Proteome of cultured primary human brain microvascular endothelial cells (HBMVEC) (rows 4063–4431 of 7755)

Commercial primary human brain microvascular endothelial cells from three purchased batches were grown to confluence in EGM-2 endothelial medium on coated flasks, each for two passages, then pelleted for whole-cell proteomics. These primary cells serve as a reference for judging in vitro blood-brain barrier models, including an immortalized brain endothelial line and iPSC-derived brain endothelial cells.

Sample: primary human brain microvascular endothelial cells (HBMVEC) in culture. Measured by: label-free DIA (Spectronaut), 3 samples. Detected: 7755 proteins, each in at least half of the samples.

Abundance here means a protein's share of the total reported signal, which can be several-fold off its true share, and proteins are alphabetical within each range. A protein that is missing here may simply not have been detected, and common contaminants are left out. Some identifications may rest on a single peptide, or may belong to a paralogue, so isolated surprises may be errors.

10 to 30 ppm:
gene	protein
ABHD17B	Alpha/beta hydrolase domain-containing protein 17B
ABR	Active breakpoint cluster region-related protein
ACOX3	Peroxisomal acyl-coenzyme A oxidase 3
ACSS2	Acetyl-coenzyme A synthetase, cytoplasmic
ADGRG1	Adhesion G-protein coupled receptor G1
ADI1	Acireductone dioxygenase
AGO1	Protein argonaute-1
AKAP9	A-kinase anchor protein 9
AKT1S1	Proline-rich AKT1 substrate 1
ALDH6A1	Methylmalonate-semialdehyde/malonate-semialdehyde dehydrogenase [acylating], mitochondrial
ALMS1	Centrosome-associated protein ALMS1
ANKRD50	Ankyrin repeat domain-containing protein 50
ANKRD53	Ankyrin repeat domain-containing protein 53
ANKS1A	Ankyrin repeat and SAM domain-containing protein 1A
ANO6	Anoctamin-6
AP1S2	AP-1 complex subunit sigma-2
APAF1	Apoptotic protease-activating factor 1
APBB2	Amyloid beta precursor protein binding family B member 2
APOOL	MICOS complex subunit MIC27
AQR	RNA helicase aquarius
ARHGAP24	Rho GTPase-activating protein 24
ARHGAP31	Rho GTPase-activating protein 31
ASCC1	Activating signal cointegrator 1 complex subunit 1
ASDURF	ASNSD1 upstream open reading frame protein
ASF1B	Histone chaperone ASF1B
ASPSCR1	Tether containing UBX domain for GLUT4
ATG4A	Cysteine protease ATG4A
ATP9A	Probable phospholipid-transporting ATPase IIA
B3GLCT	Beta-1,3-glucosyltransferase
BAG1	BAG family molecular chaperone regulator 1
BMPR2	Bone morphogenetic protein receptor type-2
BORCS5	BLOC-1-related complex subunit 5
BPHL	Serine hydrolase BPHL
BRD3	Bromodomain-containing protein 3
BST2	Bone marrow stromal antigen 2
BTAF1	TATA-binding protein-associated factor 172
C1GALT1	Glycoprotein-N-acetylgalactosamine 3-beta-galactosyltransferase 1
C1orf174	UPF0688 protein C1orf174
C2orf49	Ashwin
CAMKK2	Calcium/calmodulin-dependent protein kinase kinase 2
CBLB	E3 ubiquitin-protein ligase CBL-B
CCDC43	Coiled-coil domain-containing protein 43
CCDC85B	Coiled-coil domain-containing protein 85B
CCDC9B	Coiled-coil domain-containing protein 9B
CCNH	Cyclin-H
CCNK	Cyclin-K
CD82	CD82 antigen
CD99L2	CD99 antigen-like protein 2
CDC23	Cell division cycle protein 23 homolog
CDCA3	Cell division cycle-associated protein 3
CENPB	Major centromere autoantigen B
CEP290	Centrosomal protein of 290 kDa
CGNL1	Cingulin-like protein 1
CIT	Citron Rho-interacting kinase
CLASP2	CLIP-associating protein 2
COG3	Conserved oligomeric Golgi complex subunit 3
COIL	Coilin
CRACD	Capping protein-inhibiting regulator of actin dynamics
CRAT	Carnitine O-acetyltransferase
CRELD1	Protein disulfide isomerase CRELD1
CRELD2	Protein disulfide isomerase CRELD2
CRIP1	Cysteine-rich protein 1
CRYBG1	Beta/gamma crystallin domain-containing protein 1
CST3	Cystatin-C
CTHRC1	Collagen triple helix repeat-containing protein 1
CUSTOS	Protein CUSTOS
CWC27	Spliceosome-associated protein CWC27 homolog
DDX28	Probable ATP-dependent RNA helicase DDX28
DDX54	ATP-dependent RNA helicase DDX54
DDX55	ATP-dependent RNA helicase DDX55
DHRS4	Dehydrogenase/reductase SDR family member 4
DHX37	Probable ATP-dependent RNA helicase DHX37
DIPK2A	Divergent protein kinase domain 2A
DOCK1	Dedicator of cytokinesis protein 1
DOCK7	Dedicator of cytokinesis protein 7
DPP7	Dipeptidyl peptidase 2
DSCC1	Sister chromatid cohesion protein DCC1
DSN1	Kinetochore-associated protein DSN1 homolog
EEF1AKMT1	EEF1A lysine methyltransferase 1
EHMT1	Histone-lysine N-methyltransferase EHMT1
EIF2B2	Translation initiation factor eIF2B subunit beta
ELMO1	Engulfment and cell motility protein 1
ELOA	Elongin-A
ELP3	Elongator complex protein 3
ENAH	Protein enabled homolog
EPB41L5	Band 4.1-like protein 5
ETFDH	Electron transfer flavoprotein-ubiquinone oxidoreductase, mitochondrial
EXD2	Exonuclease 3'-5' domain-containing protein 2
FABP4	Fatty acid-binding protein, adipocyte
FADS1	Acyl-CoA (8-3)-desaturase
FAM177A1	Protein FAM177A1
FBXO22	F-box only protein 22
FMNL2	Formin-like protein 2
FN3KRP	Ketosamine-3-kinase
FNBP1L	Formin-binding protein 1-like
FNBP4	Formin-binding protein 4
FOSL1	Fos-related antigen 1
FRG1	Protein FRG1
FRMD4A	FERM domain-containing protein 4A
FRMD8	FERM domain-containing protein 8
GAMT	Guanidinoacetate N-methyltransferase
GASK1B	Golgi-associated kinase 1B
GATAD2B	Transcriptional repressor p66-beta
GCC2	GRIP and coiled-coil domain-containing protein 2
GCDH	Glutaryl-CoA dehydrogenase, mitochondrial
GET4	Golgi to ER traffic protein 4 homolog
GLIPR2	Golgi-associated plant pathogenesis-related protein 1
GLRX	Glutaredoxin-1
GMPR	GMP reductase 1
GNG10	Guanine nucleotide-binding protein G(I)/G(S)/G(O) subunit gamma-10
GOLM1	Golgi membrane protein 1
GPAT4	Glycerol-3-phosphate acyltransferase 4
GPATCH4	G patch domain-containing protein 4
GPR107	Protein GPR107
GRN	Progranulin
GSKIP	GSK3B-interacting protein
GTF2E1	General transcription factor IIE subunit 1
GTF2H5	General transcription factor IIH subunit 5
GTPBP10	GTP-binding protein 10
HARS2	Histidine--tRNA ligase, mitochondrial
HDAC2	Histone deacetylase 2
HEATR3	HEAT repeat-containing protein 3
HEATR5B	HEAT repeat-containing protein 5B
HMMR	Hyaluronan mediated motility receptor
HS2ST1	Heparan sulfate 2-O-sulfotransferase 1
HSP90AB3P	Putative heat shock protein HSP 90-beta-3
HSPA12B	Heat shock 70 kDa protein 12B
IFI44	Interferon-induced protein 44
IFT172	Intraflagellar transport protein 172 homolog
INIP	SOSS complex subunit C
INSC	Protein inscuteable homolog
INTS5	Integrator complex subunit 5
INTS7	Integrator complex subunit 7
INTS9	Integrator complex subunit 9
IPO11	Importin-11
IPO8	Importin-8
IREB2	Iron-responsive element-binding protein 2
ISCA2	Iron-sulfur cluster assembly 2 homolog, mitochondrial
ITFG1	T-cell immunomodulatory protein
ITGA1	Integrin alpha-1
KDELR2	ER lumen protein-retaining receptor 2
KIAA1217	Sickle tail protein homolog
KIF20B	Kinesin-like protein KIF20B
KIF4A	Chromosome-associated kinesin KIF4A
KNL1	Outer kinetochore KNL1 complex subunit KNL1
KRAS	GTPase KRas
KRI1	Protein KRI1 homolog
LAMTOR4	Ragulator complex protein LAMTOR4
LAPTM4A	Lysosomal-associated transmembrane protein 4A
LDAH	Lipid droplet-associated hydrolase
LDLR	Low-density lipoprotein receptor
LDLRAP1	Low density lipoprotein receptor adapter protein 1
LENG8	Leukocyte receptor cluster member 8
LGALS8	Galectin-8
LIG3	DNA ligase 3
LMO7	LIM domain only protein 7
LPCAT4	Lysophospholipid acyltransferase LPCAT4
LRCH1	Leucine-rich repeat and calponin homology domain-containing protein 1
LRRC32	Transforming growth factor beta activator LRRC32
LTN1	E3 ubiquitin-protein ligase listerin
LTV1	Protein LTV1 homolog
LYPLAL1	Lysophospholipase-like protein 1
LYVE1	Lymphatic vessel endothelial hyaluronic acid receptor 1
MAFG	Transcription factor MafG
MAP2	Microtubule-associated protein 2
MAP4K2	Mitogen-activated protein kinase kinase kinase kinase 2
MAP4K5	Mitogen-activated protein kinase kinase kinase kinase 5
MAPK8IP3	C-Jun-amino-terminal kinase-interacting protein 3
MBD3	Methyl-CpG-binding domain protein 3
MCAT	Malonyl-CoA-acyl carrier protein transacylase, mitochondrial
MED17	Mediator of RNA polymerase II transcription subunit 17
MED27	Mediator of RNA polymerase II transcription subunit 27
METTL14	N(6)-adenosine-methyltransferase non-catalytic subunit METTL14
MFN2	Mitofusin-2
MICAL3	[F-actin]-monooxygenase MICAL3
MIF4GD	MIF4G domain-containing protein
MIX23	Protein MIX23
MLF2	Myeloid leukemia factor 2
MLLT11	Protein AF1q
MPHOSPH10	U3 small nucleolar ribonucleoprotein protein MPP10
MPHOSPH8	M-phase phosphoprotein 8
MRPL30	Large ribosomal subunit protein uL30m
MRPL40	Large ribosomal subunit protein mL40
MRPL55	Large ribosomal subunit protein mL55
MRPS10	Small ribosomal subunit protein uS10m
MRPS14	Small ribosomal subunit protein uS14m
MRPS17	Small ribosomal subunit protein uS17m
MRPS18A	Large ribosomal subunit protein mL66
MRPS21	Small ribosomal subunit protein bS21m
MRPS24	Small ribosomal subunit protein uS3m
MRPS34	Small ribosomal subunit protein mS34
MSRB3	Methionine-R-sulfoxide reductase B3
MT-ND2	NADH-ubiquinone oxidoreductase chain 2
MTMR9	Myotubularin-related protein 9
MYLK	Myosin light chain kinase, smooth muscle
MYZAP	Myocardial zonula adherens protein
NARS2	Asparaginyl-tRNA synthetase
NCS1	Neuronal calcium sensor 1
NDC1	Nucleoporin NDC1
NDUFA11	NADH dehydrogenase [ubiquinone] 1 alpha subcomplex subunit 11
NEDD1	Protein NEDD1
NEK9	Serine/threonine-protein kinase Nek9
NIF3L1	NIF3-like protein 1
NME7	Nucleoside diphosphate kinase homolog 7
NOL11	Nucleolar protein 11
NOL7	U3 small nucleolar RNA-associated protein NOL7
NOP10	H/ACA ribonucleoprotein complex subunit 3
NPEPL1	Probable aminopeptidase NPEPL1
NRGN	Neurogranin
NRP2	Neuropilin-2
NT5C	5'(3')-deoxyribonucleotidase, cytosolic type
NTF3	Neurotrophin-3
NUF2	Kinetochore protein Nuf2
ORC4	Origin recognition complex subunit 4
PCDH1	Protocadherin-1
PCID2	PCI domain-containing protein 2
PDE4DIP	Myomegalin
PDLIM3	PDZ and LIM domain protein 3
PHACTR2	Phosphatase and actin regulator 2
PHF12	PHD finger protein 12
PHF3	PHD finger protein 3
PIEZO1	Piezo-type mechanosensitive ion channel component 1
PIK3R4	Phosphoinositide 3-kinase regulatory subunit 4
PLA2G15	Lysosomal phospholipase A and acyltransferase
PLCG2	1-phosphatidylinositol 4,5-bisphosphate phosphodiesterase gamma-2
PLD1	Phospholipase D1
PLEKHA5	Pleckstrin homology domain-containing family A member 5
PLK4	Serine/threonine-protein kinase PLK4
PNMA2	Paraneoplastic antigen Ma2
PNO1	RNA-binding protein PNO1
POLA2	DNA polymerase alpha subunit B
POLD1	DNA polymerase delta catalytic subunit
POLE	DNA polymerase epsilon catalytic subunit A
POLG2	DNA polymerase subunit gamma-2
POLR2D	DNA-directed RNA polymerase II subunit RPB4
PPAT	Amidophosphoribosyltransferase
PPOX	Protoporphyrinogen oxidase
PPP4R2	Serine/threonine-protein phosphatase 4 regulatory subunit 2
PPP4R3A	Serine/threonine-protein phosphatase 4 regulatory subunit 3A
PPP6R1	Serine/threonine-protein phosphatase 6 regulatory subunit 1
PRKAR1B	cAMP-dependent protein kinase type I-beta regulatory subunit
PRP4K	Serine/threonine-protein kinase PRP4 homolog
PRR11	Proline-rich protein 11
PTGFRN	Prostaglandin F2 receptor negative regulator
PTPRF	Receptor-type tyrosine-protein phosphatase F
QRICH1	Transcriptional regulator QRICH1
QSOX1	Sulfhydryl oxidase 1
R3HCC1	R3H and coiled-coil domain-containing protein 1
RAB3A	Ras-related protein Rab-3A
RAB6C	Ras-related protein Rab-6C
RAB9A	Ras-related protein Rab-9A
RABEP1	Rab GTPase-binding effector protein 1
RANBP9	Ran-binding protein 9
RBBP6	E3 ubiquitin-protein ligase RBBP6
RBCK1	RanBP-type and C3HC4-type zinc finger-containing protein 1
RBM15B	Putative RNA-binding protein 15B
RBM4B	RNA-binding protein 4B
RBMX2	RNA-binding motif protein, X-linked 2
RCC1L	RCC1-like G exchanging factor-like protein
RICTOR	Rapamycin-insensitive companion of mTOR
RIOX1	Ribosomal oxygenase 1
RIOX2	Ribosomal oxygenase 2
RNASEH2C	Ribonuclease H2 subunit C
RNF14	E3 ubiquitin-protein ligase RNF14
RNF25	E3 ubiquitin-protein ligase RNF25
RNMT	mRNA cap guanine-N(7) methyltransferase
RPP14	Ribonuclease P protein subunit p14
RPP40	Ribonuclease P protein subunit p40
RPS19BP1	Active regulator of SIRT1
RSPRY1	RING finger and SPRY domain-containing protein 1
RUFY3	Protein RUFY3
SAMD4A	Protein Smaug homolog 1
SCAF8	SR-related and CTD-associated factor 8
SCD5	Stearoyl-CoA desaturase 5
SCO2	Protein SCO2 homolog, mitochondrial
SCRN3	Secernin-3
SDAD1	Protein SDA1 homolog
SECISBP2	Selenocysteine insertion sequence-binding protein 2
SELENOK	Selenoprotein K
SELENON	Selenoprotein N
SH3BGRL2	SH3 domain-binding glutamic acid-rich-like protein 2
SHKBP1	SH3KBP1-binding protein 1
SHROOM4	Protein Shroom4
SLC12A9	Solute carrier family 12 member 9
SLC27A3	Long-chain fatty acid transport protein 3
SLC38A2	Sodium-coupled neutral amino acid symporter 2
SLC9A6	Sodium/hydrogen exchanger 6
SLU7	Pre-mRNA-splicing factor SLU7
SLX9	Ribosome biogenesis protein SLX9 homolog
SMARCA1	SWI/SNF-related matrix-associated actin-dependent regulator of chromatin subfamily A member 1
SMARCD1	SWI/SNF-related matrix-associated actin-dependent regulator of chromatin subfamily D member 1
SMCHD1	Structural maintenance of chromosomes flexible hinge domain-containing protein 1
SMG8	Nonsense-mediated mRNA decay factor SMG8
SMPD1	Sphingomyelin phosphodiesterase
SMURF2	E3 ubiquitin-protein ligase SMURF2
SNX18	Sorting nexin-18
SPC24	Kinetochore protein Spc24
STAT2	Signal transducer and activator of transcription 2
STEEP1	STING ER exit protein
STK39	STE20/SPS1-related proline-alanine-rich protein kinase
STX18	Syntaxin-18
SUGP1	SURP and G-patch domain-containing protein 1
SULT1A3/SULT1A4	Sulfotransferase 1A3
SYNJ1	Synaptojanin-1
TAB2	TGF-beta-activated kinase 1 and MAP3K7-binding protein 2
TAOK2	Serine/threonine-protein kinase TAO2
TAOK3	Serine/threonine-protein kinase TAO3
TARBP2	RISC-loading complex subunit TARBP2
TATDN1	Deoxyribonuclease TATDN1
TCEAL4	Transcription elongation factor A protein-like 4
TECPR1	Tectonin beta-propeller repeat-containing protein 1
TERF2	Telomeric repeat-binding factor 2
TGFB1	Transforming growth factor beta-1 proprotein
THTPA	Thiamine-triphosphatase
TICAM2	TIR domain-containing adapter molecule 2
TIMM21	Mitochondrial import inner membrane translocase subunit Tim21
TIMMDC1	Complex I assembly factor TIMMDC1, mitochondrial
TMCC3	Transmembrane and coiled-coil domain protein 3
TMEM106B	Transmembrane protein 106B
TMEM115	Transmembrane protein 115
TMEM131	Transmembrane protein 131
TMEM160	Transmembrane protein 160
TMEM181	Transmembrane protein 181
TMEM222	Transmembrane protein 222
TMEM230	Transmembrane protein 230
TMOD1	Tropomodulin-1
TMOD2	Tropomodulin-2
TNFRSF12A	Tumor necrosis factor receptor superfamily member 12A
TNIK	TRAF2 and NCK-interacting protein kinase
TPD52	Tumor protein D52
TRAPPC1	Trafficking protein particle complex subunit 1
TRMT1L	tRNA (guanine(27)-N(2))-dimethyltransferase
TSC22D1	TSC22 domain family protein 1
TSC22D4	TSC22 domain family protein 4
TSPAN6	Tetraspanin-6
TTC28	Tetratricopeptide repeat protein 28
TTL	Tubulin--tyrosine ligase
TTYH3	Protein tweety homolog 3
TUBGCP4	Gamma-tubulin complex component 4
TXNL4A	Thioredoxin-like protein 4A
UBE2B	Ubiquitin-conjugating enzyme E2 B
UBE2G2	Ubiquitin-conjugating enzyme E2 G2
UBQLN4	Ubiquilin-4
UBR1	E3 ubiquitin-protein ligase UBR1
UGGT2	UDP-glucose:glycoprotein glucosyltransferase 2
UHRF2	E3 ubiquitin-protein ligase UHRF2
UNC119B	Protein unc-119 homolog B
URI1	Unconventional prefoldin RPB5 interactor 1
USE1	Vesicle transport protein USE1
VCPIP1	Deubiquitinating protein VCPIP1
VEZF1	Vascular endothelial zinc finger 1
VMA21	Vacuolar ATPase assembly integral membrane protein VMA21
VPS25	Vacuolar protein-sorting-associated protein 25
VPS51	Vacuolar protein sorting-associated protein 51 homolog
WDHD1	WD repeat and HMG-box DNA-binding protein 1
WDR37	WD repeat-containing protein 37
WDR70	WD repeat-containing protein 70
WLS	Protein wntless homolog
WRAP53	Telomerase Cajal body protein 1
ZC3H11A	Zinc finger CCCH domain-containing protein 11A
ZC3HAV1L	Zinc finger CCCH-type antiviral protein 1-like
ZDHHC20	Palmitoyltransferase ZDHHC20
ZEB1	Zinc finger E-box-binding homeobox 1
ZFPL1	Zinc finger protein-like 1
ZFPM1	Zinc finger protein ZFPM1
ZFYVE1	Zinc finger FYVE domain-containing protein 1
ZGPAT	Zinc finger CCCH-type with G patch domain-containing protein
ZNHIT2	Zinc finger HIT domain-containing protein 2
ZZEF1	Zinc finger ZZ-type and EF-hand domain-containing protein 1